**Staphylococcus aureus SAOUHSC_02241, Uncharacterized leukocidin-like protein 1 [Q2FWP0]**

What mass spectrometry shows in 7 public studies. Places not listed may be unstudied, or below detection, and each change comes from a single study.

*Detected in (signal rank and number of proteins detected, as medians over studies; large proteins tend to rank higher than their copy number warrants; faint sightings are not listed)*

* cultured cells | rank 520 of 1500 (5 studies, 120 to 1100)

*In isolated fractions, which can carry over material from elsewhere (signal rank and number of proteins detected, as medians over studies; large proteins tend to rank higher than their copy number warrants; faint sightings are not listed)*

* cultured cells, cell surface | rank 60 of 750 (1 study)

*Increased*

* sorafenib-resistant isolate (3rd) vs wild type — Staphylococcus aureus NCTC 8325 cells grown in B medium — 2.3-fold (n=4)
* A549 cell infection environment vs TSB medium — ciprofloxacin-sensitive Staphylococcus aureus (strain NCTC 8325 background) — 3.7-fold (n=3)
* monensin-resistant mutant 3 vs susceptible parent strain — Staphylococcus aureus USA300 JE2 strains grown in Mueller-Hinton broth — 1.8-fold (n=2)
* monensin-resistant mutant 4 vs susceptible parent strain — Staphylococcus aureus USA300 JE2 strains grown in Mueller-Hinton broth — 2.1-fold (n=2)
* 3.13 µM I16 vs DMSO, exponential phase — Staphylococcus aureus NCTC 8325 cultures in exponential growth phase — 1.8-fold (n=3)

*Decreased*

* monensin-resistant mutant 1 vs susceptible parent strain — Staphylococcus aureus USA300 JE2 strains grown in Mueller-Hinton broth — 1.5-fold (n=2)

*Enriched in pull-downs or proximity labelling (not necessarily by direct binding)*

* MpPPyneOX probe pull-down vs DMSO control pull-down — streptavidin pull-downs of desthiobiotin-clicked proteins from Staphylococcus aureus NCTC 8325 cells — 2.5-fold (n=3)